# Serpinb11 Serpin B11 in Mus musculus

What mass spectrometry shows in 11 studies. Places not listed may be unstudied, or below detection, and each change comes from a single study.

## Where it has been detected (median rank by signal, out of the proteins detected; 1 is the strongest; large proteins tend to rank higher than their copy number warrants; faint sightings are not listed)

tear fluid  #140 of 1300 (2 studies, 53 to 230)
saliva  #220 of 2700 (1 study)
paw skin  #950 of 6900 (2 studies, 830 to 1100)
hepatoma cells  #1500 of 8600 (1 study)
sublingual gland  #2000 of 3900 (1 study)
stomach  #4300 of 8000 (2 studies, 4200 to 4500)

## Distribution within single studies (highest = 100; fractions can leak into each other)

paw skin 100

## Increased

day 15 vs day 13 — amniotic fluid of mouse fetuses — quantified only in day 15 (n=3)
day 17 vs day 11 — amniotic fluid of mouse fetuses — quantified only in day 17 (n=3)
imiquimod with vehicle gel vs vehicle gel only — back skin of adult mice — 3.4× (n=6)
Pax6+/- mutant vs Pax6+/+ control, basal tears — tears of adult male mice — 2× (n=5)